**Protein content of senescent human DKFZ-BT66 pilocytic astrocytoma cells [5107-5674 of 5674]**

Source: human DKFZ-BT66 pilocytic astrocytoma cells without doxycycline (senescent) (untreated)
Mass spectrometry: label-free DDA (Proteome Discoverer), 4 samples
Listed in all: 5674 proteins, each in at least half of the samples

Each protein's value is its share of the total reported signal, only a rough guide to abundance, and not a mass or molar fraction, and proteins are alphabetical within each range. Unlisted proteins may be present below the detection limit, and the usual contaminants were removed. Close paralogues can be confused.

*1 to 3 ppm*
ACAD10 – Acyl-CoA dehydrogenase family member 10
ACP6 – Lysophosphatidic acid phosphatase type 6
ACTR5 – Actin-related protein 5
ARHGAP31 – Rho GTPase-activating protein 31
ARHGAP35 – Rho GTPase-activating protein 35
ATP2B2 – Plasma membrane calcium-transporting ATPase 2
BOLA1 – BolA-like protein 1
C2CD2L – Phospholipid transfer protein C2CD2L
CACUL1 – CDK2-associated and cullin domain-containing protein 1
CARMIL1 – F-actin-uncapping protein LRRC16A
CASP8 – Caspase-8
CCDC82 – Coiled-coil domain-containing protein 82
CDKN2C – Cyclin-dependent kinase 4 inhibitor C
CHD8 – Chromodomain-helicase-DNA-binding protein 8
CLK3 – Dual specificity protein kinase CLK3
CNOT4 – CCR4-NOT transcription complex subunit 4
CPT1C – Palmitoyl thioesterase CPT1C
CSGALNACT2 – Chondroitin sulfate N-acetylgalactosaminyltransferase 2
CYHR1 – Cysteine and histidine-rich protein 1
DCAF16 – DDB1- and CUL4-associated factor 16
DDX31 – ATP-dependent DNA helicase DDX31
DENND10 – DENN domain-containing protein 10
DLG5 – Disks large homolog 5
DOLPP1 – Dolichyldiphosphatase 1
EPB41L5 – Band 4.1-like protein 5
ERCC3 – General transcription and DNA repair factor IIH helicase/translocase subunit XPB
ERF – ETS domain-containing transcription factor ERF
FOXJ2 – Forkhead box protein J2
GAP43 – Neuromodulin
GPHN – Gephyrin
HFE – Hereditary hemochromatosis protein
HMGN4 – High mobility group nucleosome-binding domain-containing protein 4
HYPK – Huntingtin-interacting protein K
IMP3 – U3 small nucleolar ribonucleoprotein protein IMP3
IRS2 – Insulin receptor substrate 2
ITM2B – Integral membrane protein 2B
LTN1 – E3 ubiquitin-protein ligase listerin
MAN2C1 – Alpha-mannosidase 2C1
MEF2A – Myocyte-specific enhancer factor 2A
MORC3 – MORC family CW-type zinc finger protein 3
MTPAP – Poly(A) RNA polymerase, mitochondrial
MYO19 – Unconventional myosin-XIX
NOP14 – Nucleolar protein 14
NUSAP1 – Nucleolar and spindle-associated protein 1
PAK1 – Serine/threonine-protein kinase PAK 1
PARP2 – Poly [ADP-ribose] polymerase 2
PPP4R3B – Serine/threonine-protein phosphatase 4 regulatory subunit 3B
RNF5 – E3 ubiquitin-protein ligase RNF5
RUNX1 – Runt-related transcription factor 1
SBNO1 – Protein strawberry notch homolog 1
SESN2 – Sestrin-2
SLC25A29 – Mitochondrial basic amino acids transporter
SLC7A6OS – Probable RNA polymerase II nuclear localization protein SLC7A6OS
SLC9A6 – Sodium/hydrogen exchanger 6
SLFN11 – Schlafen family member 11
SNED1 – Sushi, nidogen and EGF-like domain-containing protein 1
SNX19 – Sorting nexin-19
TANC1 – Protein TANC1
TATDN2 – 3'-5' RNA nuclease TATDN2
TNXB – Tenascin-X
URB2 – Unhealthy ribosome biogenesis protein 2 homolog
UTP20 – Small subunit processome component 20 homolog
ZNF217 – Zinc finger protein 217

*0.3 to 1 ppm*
ABCB10 – ATP-binding cassette sub-family B member 10, mitochondrial
ACBD6 – Acyl-CoA-binding domain-containing protein 6
ADAM15 – Disintegrin and metalloproteinase domain-containing protein 15
AFF4 – AF4/FMR2 family member 4
AGFG2 – Arf-GAP domain and FG repeat-containing protein 2
AHCYL2 – Adenosylhomocysteinase 3
ALKBH4 – Alpha-ketoglutarate-dependent dioxygenase alkB homolog 4
AMOTL1 – Angiomotin-like protein 1
ANAPC2 – Anaphase-promoting complex subunit 2
ANKRD13A – Ankyrin repeat domain-containing protein 13A
ANKRD52 – Serine/threonine-protein phosphatase 6 regulatory ankyrin repeat subunit C
ANKRD54 – Ankyrin repeat domain-containing protein 54
ANKS3 – Ankyrin repeat and SAM domain-containing protein 3
APBA2 – Amyloid-beta A4 precursor protein-binding family A member 2
APCDD1 – Protein APCDD1
ARHGEF17 – Rho guanine nucleotide exchange factor 17
ARID5B – AT-rich interactive domain-containing protein 5B
ATF1 – Cyclic AMP-dependent transcription factor ATF-1
ATL1 – Atlastin-1
AURKB – Aurora kinase B
AVL9 – Late secretory pathway protein AVL9 homolog
AXL – Tyrosine-protein kinase receptor UFO
BAZ2A – Bromodomain adjacent to zinc finger domain protein 2A
BCL7A – B-cell CLL/lymphoma 7 protein family member A
BCL7C – B-cell CLL/lymphoma 7 protein family member C
BCL9 – B-cell CLL/lymphoma 9 protein
BICC1 – Protein bicaudal C homolog 1
BICD2 – Protein bicaudal D homolog 2
BIRC3 – Baculoviral IAP repeat-containing protein 3
BRD7 – Bromodomain-containing protein 7
BRMS1L – Breast cancer metastasis-suppressor 1-like protein
BUD23 – 18S rRNA (guanine-N(7))-methyltransferase
C5orf22 – UPF0489 protein C5orf22
C5orf24 – UPF0461 protein C5orf24
CAMSAP2 – Calmodulin-regulated spectrin-associated protein 2
CASP4 – Caspase-4
CAVIN2 – Caveolae-associated protein 2
CBARP – Voltage-dependent calcium channel beta subunit-associated regulatory protein
CCND1 – G1/S-specific cyclin-D1
CCND2 – G1/S-specific cyclin-D2
CCNT1 – Cyclin-T1
CCPG1 – Cell cycle progression protein 1
CD40 – Tumor necrosis factor receptor superfamily member 5
CD99L2 – CD99 antigen-like protein 2
CDK5RAP1 – Mitochondrial tRNA methylthiotransferase CDK5RAP1
CDK5RAP2 – CDK5 regulatory subunit-associated protein 2
CDK6 – Cyclin-dependent kinase 6
CENPA – Histone H3-like centromeric protein A
CEP250 – Centrosome-associated protein CEP250
CEP44 – Centrosomal protein of 44 kDa
CHKB – Choline/ethanolamine kinase
COLGALT2 – Procollagen galactosyltransferase 2
CORO1A – Coronin-1A
CPM – Carboxypeptidase M
CRACD – Capping protein-inhibiting regulator of actin dynamics
CRADD – Death domain-containing protein CRADD
CRTC2 – CREB-regulated transcription coactivator 2
CRYBG3 – Very large A-kinase anchor protein
CSNK1D – Casein kinase I isoform delta
CSNK1G1 – Casein kinase I isoform gamma-1
CSNK1G3 – Casein kinase I isoform gamma-3
CTCF – Transcriptional repressor CTCF
CTIF – CBP80/20-dependent translation initiation factor
DDX3Y – ATP-dependent RNA helicase DDX3Y
DDX49 – Probable ATP-dependent RNA helicase DDX49
DDX59 – Probable ATP-dependent RNA helicase DDX59
DENND4A – C-myc promoter-binding protein
DENND5A – DENN domain-containing protein 5A
DHX37 – Probable ATP-dependent RNA helicase DHX37
DMD – Dystrophin
DMXL2 – DmX-like protein 2
DNAJC2 – DnaJ homolog subfamily C member 2
DNMT3A – DNA (cytosine-5)-methyltransferase 3A
DNTTIP1 – Deoxynucleotidyltransferase terminal-interacting protein 1
DPCD – Protein DPCD
DPH2 – 2-(3-amino-3-carboxypropyl)histidine synthase subunit 2
DSN1 – Kinetochore-associated protein DSN1 homolog
EBAG9 – Receptor-binding cancer antigen expressed on SiSo cells
EFNB1 – Ephrin-B1
EHD3 – EH domain-containing protein 3
EIF4ENIF1 – Eukaryotic translation initiation factor 4E transporter
ELK3 – ETS domain-containing protein Elk-3
ENSEMBL:ENSBTAP00000024462 – (Bos taurus) 47 kDa protein
EPB41 – Protein 4.1
ERCC1 – DNA excision repair protein ERCC-1
ERO1B – ERO1-like protein beta
ESM1 – Endothelial cell-specific molecule 1
ETS1 – Protein C-ets-1
EVI2B – Protein EVI2B
EXTL3 – Exostosin-like 3
FAM167A – Protein FAM167A
FBXL18 – F-box/LRR-repeat protein 18
FBXO38 – F-box only protein 38
FGFR1 – Fibroblast growth factor receptor 1
FHIP2B – FHF complex subunit HOOK-interacting protein 2B
FIGNL1 – Fidgetin-like protein 1
FNBP1 – Formin-binding protein 1
FNBP1L – Formin-binding protein 1-like
FNDC1 – Fibronectin type III domain-containing protein 1
FSD1 – Fibronectin type III and SPRY domain-containing protein 1
FTSJ1 – tRNA (cytidine(32)/guanosine(34)-2'-O)-methyltransferase
FUNDC1 – FUN14 domain-containing protein 1
GAB1 – GRB2-associated-binding protein 1
GALNT4 – Polypeptide N-acetylgalactosaminyltransferase 4
GBP2 – Guanylate-binding protein 2
GCFC2 – Intron Large complex component GCFC2
GGA3 – ADP-ribosylation factor-binding protein GGA3
GMPR – GMP reductase 1
GPD1L – Glycerol-3-phosphate dehydrogenase 1-like protein
GSPT2 – Eukaryotic peptide chain release factor GTP-binding subunit ERF3B
GTPBP10 – GTP-binding protein 10
GTPBP3 – 5-taurinomethyluridine-[tRNA] synthase subunit GTPB3, mitochondrial
H2BC1 – Histone H2B type 1-A
HDAC3 – Histone deacetylase 3
HDAC8 – Histone deacetylase 8
HERC2 – E3 ubiquitin-protein ligase HERC2
HERC5 – E3 ISG15--protein ligase HERC5
HLTF – Helicase-like transcription factor
HMGN3 – High mobility group nucleosome-binding domain-containing protein 3
HMGN5 – High mobility group nucleosome-binding domain-containing protein 5
HSD11B1 – 11-beta-hydroxysteroid dehydrogenase 1
HSPA1L – Heat shock 70 kDa protein 1-like
HSPB6 – Heat shock protein beta-6
HYI – Putative hydroxypyruvate isomerase
IFNGR1 – Interferon gamma receptor 1
IFT46 – Intraflagellar transport protein 46 homolog
INTS7 – Integrator complex subunit 7
ITGA4 – Integrin alpha-4
ITPR1 – Inositol 1,4,5-trisphosphate-gated calcium channel ITPR1
ITSN2 – Intersectin-2
JADE3 – Protein Jade-3
JUP – Junction plakoglobin
KATNA1 – Katanin p60 ATPase-containing subunit A1
KATNB1 – Katanin p80 WD40 repeat-containing subunit B1
KDM1B – Lysine-specific histone demethylase 2
KIAA1143 – Uncharacterized protein KIAA1143
KIF13A – Kinesin-like protein KIF13A
KIF1B – Kinesin-like protein KIF1B
KIF4A – Chromosome-associated kinesin KIF4A
KLHL42 – Kelch-like protein 42
KMT2B – Histone-lysine N-methyltransferase 2B
KYAT1 – Kynurenine--oxoglutarate transaminase 1
L3MBTL3 – Lethal(3)malignant brain tumor-like protein 3
LCP1 – Plastin-2
LGR4 – Leucine-rich repeat-containing G-protein coupled receptor 4
LIMCH1 – LIM and calponin homology domains-containing protein 1
LMCD1 – LIM and cysteine-rich domains protein 1
LTV1 – Protein LTV1 homolog
MAST4 – Microtubule-associated serine/threonine-protein kinase 4
MAU2 – MAU2 chromatid cohesion factor homolog
MBP – Myelin basic protein
ME1 – NADP-dependent malic enzyme
MED21 – Mediator of RNA polymerase II transcription subunit 21
MED7 – Mediator of RNA polymerase II transcription subunit 7
MIEN1 – Migration and invasion enhancer 1
MIER1 – Mesoderm induction early response protein 1
MINK1 – Misshapen-like kinase 1
MRPS2 – Small ribosomal subunit protein uS2m
MRTFA – Myocardin-related transcription factor A
NACC2 – Nucleus accumbens-associated protein 2
NAF1 – H/ACA ribonucleoprotein complex non-core subunit NAF1
NAV3 – Neuron navigator 3
NCAPH2 – Condensin-2 complex subunit H2
NCOA2 – Nuclear receptor coactivator 2
NDUFAF5 – Arginine-hydroxylase NDUFAF5, mitochondrial
NFIA – Nuclear factor 1 A-type
NHSL1 – NHS-like protein 1
NHSL2 – NHS-like protein 2
NR2C2 – Nuclear receptor subfamily 2 group C member 2
NSD3 – Histone-lysine N-methyltransferase NSD3
NVL – Nuclear valosin-containing protein-like
OAS1 – 2'-5'-oligoadenylate synthase 1
OLFML3 – Olfactomedin-like protein 3
ORC5 – Origin recognition complex subunit 5
OSBPL5 – Oxysterol-binding protein-related protein 5
OTUD7B – OTU domain-containing protein 7B
PABIR2 – PABIR family member 2
PAK4 – Serine/threonine-protein kinase PAK 4
PAPPA – Pappalysin-1
PCMTD1 – Protein-L-isoaspartate O-methyltransferase domain-containing protein 1
PDGFC – Platelet-derived growth factor C
PDGFRB – Platelet-derived growth factor receptor beta
PDK1 – [Pyruvate dehydrogenase (acetyl-transferring)] kinase isozyme 1, mitochondrial
PDK3 – [Pyruvate dehydrogenase (acetyl-transferring)] kinase isozyme 3, mitochondrial
PHC3 – Polyhomeotic-like protein 3
PHF12 – PHD finger protein 12
PIK3R2 – Phosphatidylinositol 3-kinase regulatory subunit beta
PJA2 – E3 ubiquitin-protein ligase Praja-2
PLCL2 – Inactive phospholipase C-like protein 2
PLSCR1 – Phospholipid scramblase 1
PLSCR3 – Phospholipid scramblase 3
PLXNA3 – Plexin-A3
PM20D2 – Xaa-Arg dipeptidase
PNKD – Probable thioesterase PNKD
POMP – Proteasome maturation protein
POU2F1 – POU domain, class 2, transcription factor 1
PPP1R21 – Protein phosphatase 1 regulatory subunit 21
PPP2R5C – Serine/threonine-protein phosphatase 2A 56 kDa regulatory subunit gamma isoform
PPP6R1 – Serine/threonine-protein phosphatase 6 regulatory subunit 1
PRMT9 – Protein arginine N-methyltransferase 9
PROSER2 – Proline and serine-rich protein 2
PTAR1 – Protein prenyltransferase alpha subunit repeat-containing protein 1
PTEN – Phosphatidylinositol 3,4,5-trisphosphate 3-phosphatase and dual-specificity protein phosphatase PTEN
PTPMT1 – Phosphatidylglycerophosphatase and protein-tyrosine phosphatase 1
PTX3 – Pentraxin-related protein PTX3
PYURF – Protein preY, mitochondrial
RAB43 – Ras-related protein Rab-43
RAB4B – Ras-related protein Rab-4B
RAD54L2 – Helicase ARIP4
RAP2A – Ras-related protein Rap-2a
RAP2C – Ras-related protein Rap-2c
RASGRF2 – Ras-specific guanine nucleotide-releasing factor 2
RBM34 – RNA-binding protein 34
RBMS2 – RNA-binding motif, single-stranded-interacting protein 2
RFLNB – Refilin-B
RNASEH1 – Ribonuclease H1
RNF220 – E3 ubiquitin-protein ligase RNF220
RNF31 – E3 ubiquitin-protein ligase RNF31
RPTOR – Regulatory-associated protein of mTOR
RUSC2 – AP-4 complex accessory subunit RUSC2
SAAL1 – Protein SAAL1
SACS – Sacsin
SAP130 – Histone deacetylase complex subunit SAP130
SCG2 – Secretogranin-2
SCO2 – Protein SCO2 homolog, mitochondrial
SENP6 – Sentrin-specific protease 6
SERPINI1 – Neuroserpin
SETD1A – Histone-lysine N-methyltransferase SETD1A
SETD1B – Histone-lysine N-methyltransferase SETD1B
SETD5 – Histone-lysine N-methyltransferase SETD5
SEZ6L2 – Seizure 6-like protein 2
SH3BP4 – SH3 domain-binding protein 4
SHROOM1 – Protein Shroom1
SIN3B – Paired amphipathic helix protein Sin3b
SIPA1L2 – Signal-induced proliferation-associated 1-like protein 2
SIRT3 – NAD-dependent protein deacetylase sirtuin-3, mitochondrial
SLC20A2 – Sodium-dependent phosphate transporter 2
SLC38A5 – Sodium-coupled neutral amino acid transporter 5
SLC39A6 – Zinc transporter ZIP6
SLC41A1 – Solute carrier family 41 member 1
SLC44A2 – Choline transporter-like protein 2
SLC7A6 – Y+L amino acid transporter 2
SLX9 – Ribosome biogenesis protein SLX9 homolog
SMAD5 – Mothers against decapentaplegic homolog 5
SMC6 – Structural maintenance of chromosomes protein 6
SMG5 – Nonsense-mediated mRNA decay factor SMG5
SMYD5 – Protein-lysine N-trimethyltransferase SMYD5
SPEG – Striated muscle preferentially expressed protein kinase
SPRED1 – Sprouty-related, EVH1 domain-containing protein 1
SRFBP1 – Serum response factor-binding protein 1
ST13P4 – Putative protein FAM10A4
STX3 – Syntaxin-3
STXBP2 – Syntaxin-binding protein 2
SUDS3 – Sin3 histone deacetylase corepressor complex component SDS3
SUZ12 – Polycomb protein SUZ12
SYNC – Syncoilin
SZRD1 – SUZ RNA-binding domain-containing
TANC2 – Protein TANC2
TANK – TRAF family member-associated NF-kappa-B activator
TBC1D22B – TBC1 domain family member 22B
TBX3 – T-box transcription factor TBX3
TEAD3 – Transcriptional enhancer factor TEF-5
TEP1 – Telomerase protein component 1
TGS1 – Trimethylguanosine synthase
TICRR – Treslin
TIMELESS – Protein timeless homolog
TJAP1 – Tight junction-associated protein 1
TMEM87B – Transmembrane protein 87B
TMEM94 – Transmembrane protein 94
TNRC6B – Trinucleotide repeat-containing gene 6B protein
TONSL – Tonsoku-like protein
TOPBP1 – DNA topoisomerase 2-binding protein 1
TRADD – Tumor necrosis factor receptor type 1-associated DEATH domain protein
TRIM38 – E3 ubiquitin-protein ligase TRIM38
TRPM7 – Transient receptor potential cation channel subfamily M member 7
TRPS1 – Zinc finger transcription factor Trps1
TRPT1 – tRNA 2'-phosphotransferase 1
TSC2 – Tuberin
TSC22D2 – TSC22 domain family protein 2
TSEN34 – tRNA-splicing endonuclease subunit Sen34
TSKU – Tsukushi
TTPAL – Alpha-tocopherol transfer protein-like
TUBGCP5 – Gamma-tubulin complex component 5
TYSND1 – Peroxisomal leader peptide-processing protease
UBAC1 – Ubiquitin-associated domain-containing protein 1
UBAP1 – Ubiquitin-associated protein 1
UBR2 – E3 ubiquitin-protein ligase UBR2
USP20 – Ubiquitin carboxyl-terminal hydrolase 20
USP22 – Ubiquitin carboxyl-terminal hydrolase 22
USP42 – Ubiquitin carboxyl-terminal hydrolase 42
VARS2 – Valine--tRNA ligase, mitochondrial
VPS13D – Intermembrane lipid transfer protein VPS13D
VPS25 – Vacuolar protein-sorting-associated protein 25
VPS37C – Vacuolar protein sorting-associated protein 37C
VPS8 – Vacuolar protein sorting-associated protein 8 homolog
WASH2P – WAS protein family homolog 2
WASHC2C – WASH complex subunit 2C
WDFY3 – WD repeat and FYVE domain-containing protein 3
WDR81 – WD repeat-containing protein 81
WIPI2 – WD repeat domain phosphoinositide-interacting protein 2
WIZ – Protein Wiz
XPO6 – Exportin-6
XPR1 – Solute carrier family 53 member 1
ZBTB8OS – Protein archease
ZEB1 – Zinc finger E-box-binding homeobox 1
ZFAND5 – AN1-type zinc finger protein 5
ZHX1 – Zinc fingers and homeoboxes protein 1
ZNF106 – Zinc finger protein 106
ZNF598 – E3 ubiquitin-protein ligase ZNF598
ZNF609 – Zinc finger protein 609
ZSCAN18 – Zinc finger and SCAN domain-containing protein 18
ZSWIM8 – Zinc finger SWIM domain-containing protein 8

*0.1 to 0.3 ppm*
AAMP – Angio-associated migratory cell protein
ABCB8 – Mitochondrial potassium channel ATP-binding subunit
ADAMTSL4 – ADAMTS-like protein 4
AEBP2 – Zinc finger protein AEBP2
AGO1 – Protein argonaute-1
AHDC1 – Transcription factor Gibbin
ARHGAP39 – Rho GTPase-activating protein 39
ARHGEF11 – Rho guanine nucleotide exchange factor 11
ARID1B – AT-rich interactive domain-containing protein 1B
ARID4B – AT-rich interactive domain-containing protein 4B
ARMH3 – Armadillo-like helical domain-containing protein 3
ARNT – Aryl hydrocarbon receptor nuclear translocator
ATG16L1 – Autophagy-related protein 16-1
BAP1 – Ubiquitin carboxyl-terminal hydrolase BAP1
BLTP3B – Bridge-like lipid transfer protein family member 3B
BTN3A2 – Butyrophilin subfamily 3 member A2
C9orf40 – Uncharacterized protein C9orf40
CASKIN2 – Caskin-2
CCDC43 – Coiled-coil domain-containing protein 43
CDAN1 – Codanin-1
CDCA3 – Cell division cycle-associated protein 3
CDK16 – Cyclin-dependent kinase 16
CDKAL1 – Threonylcarbamoyladenosine tRNA methylthiotransferase
CERT1 – Ceramide transfer protein
CFAP298 – Cilia- and flagella-associated protein 298
CFI – Complement factor I
CGAS – Cyclic GMP-AMP synthase
CHMP3 – Charged multivesicular body protein 3
CHST12 – Carbohydrate sulfotransferase 12
CIR1 – Corepressor interacting with RBPJ 1
CKAP2 – Cytoskeleton-associated protein 2
COBLL1 – Cordon-bleu protein-like 1
COQ8B – Atypical kinase COQ8B, mitochondrial
CPNE8 – Copine-8
CTU2 – Cytoplasmic tRNA 2-thiolation protein 2
DCBLD1 – Discoidin, CUB and LCCL domain-containing protein 1
DENND1A – DENN domain-containing protein 1A
DENND5B – DENN domain-containing protein 5B
DIP2C – Disco-interacting protein 2 homolog C
DPH5 – Diphthine methyl ester synthase
ECT2 – Protein ECT2
EEF1A2 – Elongation factor 1-alpha 2
EPG5 – Ectopic P granules protein 5 homolog
EZH2 – Histone-lysine N-methyltransferase EZH2
F8A1 – 40-kDa huntingtin-associated protein
FAHD2B – Oxaloacetate tautomerase FAHD2B, mitochondrial
FANCG – Fanconi anemia group G protein
FASTKD1 – FAST kinase domain-containing protein 1, mitochondrial
FAT4 – Protocadherin Fat 4
FBXO21 – F-box only protein 21
FGD1 – FYVE, RhoGEF and PH domain-containing protein 1
GINS2 – DNA replication complex GINS protein PSF2
GMEB2 – Glucocorticoid modulatory element-binding protein 2
GPATCH4 – G patch domain-containing protein 4
GPR161 – G-protein coupled receptor 161
GTPBP8 – GTP-binding protein 8
HEATR5B – HEAT repeat-containing protein 5B
HECW1 – E3 ubiquitin-protein ligase HECW1
ING5 – Inhibitor of growth protein 5
ITGB1BP1 – Integrin beta-1-binding protein 1
KDM2B – Lysine-specific demethylase 2B
KDM4A – Lysine-specific demethylase 4A
KIAA1671 – Uncharacterized protein KIAA1671
KIF20B – Kinesin-like protein KIF20B
LARP6 – La-related protein 6
LIN37 – Protein lin-37 homolog
LRRC8D – Volume-regulated anion channel subunit LRRC8D
LRSAM1 – E3 ubiquitin-protein ligase LRSAM1
LYN – Tyrosine-protein kinase Lyn
MB21D2 – Nucleotidyltransferase MB21D2
MCRIP2 – MAPK regulated corepressor interacting protein 2
MED13 – Mediator of RNA polymerase II transcription subunit 13
MED26 – Mediator of RNA polymerase II transcription subunit 26
MLPH – Melanophilin
MVK – Mevalonate kinase
MYSM1 – Deubiquitinase MYSM1
NCOA3 – Nuclear receptor coactivator 3
NDEL1 – Nuclear distribution protein nudE-like 1
NEK1 – Serine/threonine-protein kinase Nek1
NFATC4 – Nuclear factor of activated T-cells, cytoplasmic 4
NFRKB – Nuclear factor related to kappa-B-binding protein
NFX1 – Transcriptional repressor NF-X1
NLRP1 – NACHT, LRR and PYD domains-containing protein 1
NRBP2 – Nuclear receptor-binding protein 2
NRDE2 – Nuclear exosome regulator NRDE2
NSMCE3 – Non-structural maintenance of chromosomes element 3 homolog
PAG1 – Phosphoprotein associated with glycosphingolipid-enriched microdomains 1
PGAP1 – GPI inositol-deacylase
PHF10 – PHD finger protein 10
PHF23 – PHD finger protein 23
PHF8 – Histone lysine demethylase PHF8
PIKFYVE – 1-phosphatidylinositol 3-phosphate 5-kinase
POLE – DNA polymerase epsilon catalytic subunit A
POLR1F – DNA-directed RNA polymerase I subunit RPA43
PRICKLE2 – Prickle-like protein 2
PRKD3 – Serine/threonine-protein kinase D3
PRMT6 – Protein arginine N-methyltransferase 6
PUDP – Pseudouridine-5'-phosphatase
QPRT – Nicotinate-nucleotide pyrophosphorylase [carboxylating]
QSER1 – Glutamine and serine-rich protein 1
RAB11FIP2 – Rab11 family-interacting protein 2
RBL2 – Retinoblastoma-like protein 2
RBSN – Rabenosyn-5
RICTOR – Rapamycin-insensitive companion of mTOR
RILPL1 – RILP-like protein 1
RMI1 – RecQ-mediated genome instability protein 1
RNF2 – E3 ubiquitin-protein ligase RING2
SAA1 – Serum amyloid A-1 protein
SH2D4A – SH2 domain-containing protein 4A
SLC4A2 – Anion exchange protein 2
SLC4A8 – Electroneutral sodium bicarbonate exchanger 1
SMG6 – Telomerase-binding protein EST1A
SNX24 – Sorting nexin-24
SP140L – Nuclear body protein SP140-like protein
SPG11 – Spatacsin
SSX2IP – Afadin- and alpha-actinin-binding protein
STRBP – Spermatid perinuclear RNA-binding protein
SVEP1 – Sushi, von Willebrand factor type A, EGF and pentraxin domain-containing protein 1
TACC3 – Transforming acidic coiled-coil-containing protein 3
TAF7 – Transcription initiation factor TFIID subunit 7
TBC1D2 – TBC1 domain family member 2A
TCEAL5 – Transcription elongation factor A protein-like 5
TCP11L1 – T-complex protein 11-like protein 1
THAP12 – 52 kDa repressor of the inhibitor of the protein kinase
TLK1 – Serine/threonine-protein kinase tousled-like 1
TMCC3 – Transmembrane and coiled-coil domain protein 3
TNFAIP1 – BTB/POZ domain-containing adapter for CUL3-mediated RhoA degradation protein 2
TRAF1 – TNF receptor-associated factor 1
TRMT61B – tRNA (adenine(58)-N(1))-methyltransferase, mitochondrial
TTC7B – Tetratricopeptide repeat protein 7B
VLDLR – Very low-density lipoprotein receptor
XIAP – E3 ubiquitin-protein ligase XIAP
ZFPM1 – Zinc finger protein ZFPM1
ZFYVE19 – Abscission/NoCut checkpoint regulator
ZNF280C – Zinc finger protein 280C
ZNF830 – Zinc finger protein 830
ZZZ3 – ZZ-type zinc finger-containing protein 3

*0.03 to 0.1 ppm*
ABCC2 – ATP-binding cassette sub-family C member 2
ALDH1A1 – Aldehyde dehydrogenase 1A1
ANK2 – Ankyrin-2
ANO1 – Anoctamin-1
ARHGAP32 – Rho GTPase-activating protein 32
ARID4A – AT-rich interactive domain-containing protein 4A
BBS1 – BBSome complex member BBS1
BRD9 – Bromodomain-containing protein 9
BTBD1 – BTB/POZ domain-containing protein 1
CASP8AP2 – CASP8-associated protein 2
CCNB1 – G2/mitotic-specific cyclin-B1
CD320 – CD320 antigen
CELSR2 – Cadherin EGF LAG seven-pass G-type receptor 2
CENPT – Centromere protein T
DOT1L – Histone-lysine N-methyltransferase, H3 lysine-79 specific
DSG2 – Desmoglein-2
DTWD1 – tRNA-uridine aminocarboxypropyltransferase 1
ENSEMBL:ENSBTAP00000006074 – (Bos taurus) 81 kDa protein
ENSEMBL:ENSBTAP00000031900 – (Bos taurus) 121 kDa protein
FBXO44 – F-box only protein 44
GEMIN6 – Gem-associated protein 6
GTF2H4 – General transcription factor IIH subunit 4
HIVEP3 – Transcription factor HIVEP3
HMX3 – Homeobox protein HMX3
IGFBP6 – Insulin-like growth factor-binding protein 6
JADE2 – E3 ubiquitin-protein ligase Jade-2
MLH1 – DNA mismatch repair protein Mlh1
MLLT1 – Protein ENL
MROH1 – Maestro heat-like repeat-containing protein family member 1
NECTIN1 – Nectin-1
NIN – Ninein
NSUN5 – 28S rRNA (cytosine-C(5))-methyltransferase
NUF2 – Kinetochore protein Nuf2
PBX1 – Pre-B-cell leukemia transcription factor 1
PCF11 – Pre-mRNA cleavage complex 2 protein Pcf11
RDH13 – Retinol dehydrogenase 13
RNF169 – E3 ubiquitin-protein ligase RNF169
SDE2 – Splicing regulator SDE2
SHROOM3 – Protein Shroom3
SNX29 – Sorting nexin-29
SPC24 – Kinetochore protein Spc24
STRIP2 – Striatin-interacting protein 2
SUPT7L – STAGA complex 65 subunit gamma
THADA – tRNA (32-2'-O)-methyltransferase regulator THADA
TTI2 – TELO2-interacting protein 2
YJU2 – Splicing factor YJU2
ZHX3 – Zinc fingers and homeoboxes protein 3
ZNF219 – Zinc finger protein 219

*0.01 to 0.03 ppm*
CHD7 – Chromodomain-helicase-DNA-binding protein 7
CPVL – Probable serine carboxypeptidase CPVL
MAST3 – Microtubule-associated serine/threonine-protein kinase 3
MGRN1 – E3 ubiquitin-protein ligase MGRN1
REEP4 – Receptor expression-enhancing protein 4
SPRED2 – Sprouty-related, EVH1 domain-containing protein 2
TAF1 – Transcription initiation factor TFIID subunit 1

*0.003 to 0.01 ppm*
TNS1 – Tensin-1